**Proteins crosslinked to polyadenylated RNA in Drosophila melanogaster embryos at 2-3 h versus 0-1 h after egg laying**

Drosophila embryos from hourly collection windows were fixed with formaldehyde so that proteins bound to RNA stay attached, then lysed in detergent and high salt. Polyadenylated RNA and its crosslinked proteins were captured on oligo-dT beads and the proteins measured by label-free mass spectrometry. By 2-3 h after egg laying the embryo is passing through the main wave of zygotic genome activation, while many maternal mRNAs and regulatory proteins are being removed.

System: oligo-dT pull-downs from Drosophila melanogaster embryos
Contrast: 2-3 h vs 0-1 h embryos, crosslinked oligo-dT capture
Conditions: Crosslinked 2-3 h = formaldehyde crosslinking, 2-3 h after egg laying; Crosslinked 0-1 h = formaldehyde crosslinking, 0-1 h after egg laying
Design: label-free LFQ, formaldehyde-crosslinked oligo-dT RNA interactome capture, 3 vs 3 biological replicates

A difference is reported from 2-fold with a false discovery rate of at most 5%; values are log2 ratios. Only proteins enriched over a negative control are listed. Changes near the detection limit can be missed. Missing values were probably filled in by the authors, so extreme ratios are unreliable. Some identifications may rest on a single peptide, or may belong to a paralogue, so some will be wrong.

Of 1782 proteins compared, 55 were higher and 48 lower in “Crosslinked 2-3 h” than in “Crosslinked 0-1 h”.

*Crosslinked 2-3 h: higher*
Nlp: +3.9, 3/3 agree; PCID2: +3.3, 3/3 agree; CG9775: +2.9, 3/3 agree; Df31: +2.8, 3/3 agree; D1: +2.5, 3/3 agree; Liprin-alpha: +2.3, 3/3 agree; His1:CG33804: +2.3, 3/3 agree; Top1: +2.3, 3/3 agree; Nph: +2.1, 3/3 agree; CG12009: +2.1, 3/3 agree; CG17931 (Putative SERF-like protein): +2.0, 3/3 agree; mRpS16: +2.0, 3/3 agree; Su(var)205 (Heterochromatin protein 1): +2.0, 3/3 agree; Uba1: +2.0, 3/3 agree; Nacalpha: +1.9, 3/3 agree; dUTPase: +1.8, 3/3 agree; Non2: +1.8, 3/3 agree; CG10417 (Probable protein phosphatase CG10417): +1.7, 3/3 agree; qkr58E-2: +1.7, 3/3 agree; Nipsnap: +1.6, 3/3 agree; Ef1beta: +1.5, 3/3 agree; CG7834: +1.5, 3/3 agree.
Ref1: +1.5, 3/3 agree; ATPsynCF6: +1.5, 3/3 agree; Caf1-55: +1.5, 3/3 agree; EMC1: +1.5, 3/3 agree; mRpS26: +1.5, 3/3 agree; His2Av: +1.4, 3/3 agree; CG14100 (rRNA methyltransferase 3, mitochondrial): +1.4, 3/3 agree; Prx3: +1.4, 3/3 agree; Mpcp: +1.4, 3/3 agree; CG4598: +1.3, 3/3 agree; ATPsynF: +1.3, 3/3 agree; RhoGAP1A: +1.3, 3/3 agree; SelD: +1.2, 3/3 agree; spoon: +1.2, 3/3 agree; RPA2: +1.2, 3/3 agree; mod(mdg4): +1.2, 3/3 agree; CG8677: +1.1, 3/3 agree; cib: +1.1, 3/3 agree; mRpL39: +1.1, 3/3 agree; Mapmodulin: +1.1, 3/3 agree; mRpL11: +1.1, 3/3 agree; CG31108: +1.1, 3/3 agree.
Uch-L5: +1.1, 3/3 agree; CG5590: +1.0, 3/3 agree; kdn: +1.0, 3/3 agree; mRpS21: +1.0, 3/3 agree; His2B:CG17949: +1.0, 3/3 agree; CG7430: +1.0, 3/3 agree; mRpS35: +1.0, 3/3 agree; Map205: +1.0, 3/3 agree; Dek: +1.0, 3/3 agree; qkr54B: +1.0, 3/3 agree; SmD3: +1.0, 3/3 agree.

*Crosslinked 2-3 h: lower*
CG17018: -6.5, 3/3 agree; cup: -6.0, 3/3 agree; me31B: -5.5, 3/3 agree; muskelin: -5.2, 3/3 agree; wisp: -4.7, 3/3 agree; yl: -3.4, 3/3 agree; BicC: -3.3, 3/3 agree; tyf: -2.7, 3/3 agree; hay: -2.7, 3/3 agree; Imp: -2.6, 3/3 agree; Trn: -2.5, 3/3 agree; Ufd1-like: -2.4, 3/3 agree; RpL35: -2.4, 3/3 agree; eIF-4E: -2.3, 3/3 agree; Blm: -2.1, 3/3 agree; Pus7 (Pseudouridylate synthase 7 homolog): -1.9, 3/3 agree; msi: -1.8, 3/3 agree; Nup154: -1.8, 3/3 agree; yps: -1.8, 3/3 agree; RpI1: -1.7, 3/3 agree; Gnf1: -1.7, 3/3 agree; NO66 (Bifunctional lysine-specific demethylase and histidyl-hydroxylase NO66): -1.5, 3/3 agree; Patr-1: -1.5, 3/3 agree; RpS12: -1.5, 3/3 agree; aurA: -1.5, 3/3 agree; GlyS: -1.5, 3/3 agree.
CG10077 (HL07910p): -1.4, 3/3 agree; CG3335: -1.4, 3/3 agree; stc: -1.4, 3/3 agree; CG5641 (Interleukin enhancer-binding factor 2 homolog): -1.4, 3/3 agree; Nup50: -1.4, 3/3 agree; SRPK: -1.4, 3/3 agree; mle: -1.3, 3/3 agree; Elp3: -1.3, 3/3 agree; Top2: -1.3, 3/3 agree; mRpL27: -1.2, 3/3 agree; pAbp: -1.2, 3/3 agree; Rrp1: -1.2, 3/3 agree; FASN1: -1.2, 3/3 agree; Hsp26: -1.2, 3/3 agree; Dgp-1: -1.2, 3/3 agree; Adh: -1.2, 3/3 agree; Rat1: -1.2, 3/3 agree; CG4951 (Uncharacterized protein CG4951): -1.2, 3/3 agree; DNApol-delta: -1.1, 3/3 agree; janA: -1.1, 3/3 agree; piwi: -1.0, 3/3 agree; Ns3: -1.0, 3/3 agree.

Chromatin-associated proteins such as Nlp, D1, Df31, HP1 (Su(var)205), histone H1 and His2Av are captured more at 2-3 h. Maternal regulators including Cup, Me31B, Wisp, BicC, Tyf, Yps and Piwi are captured less; Me31B and Cup are known to be degraded during this transition, so their drop likely reflects reduced protein amount as well as any change in RNA binding.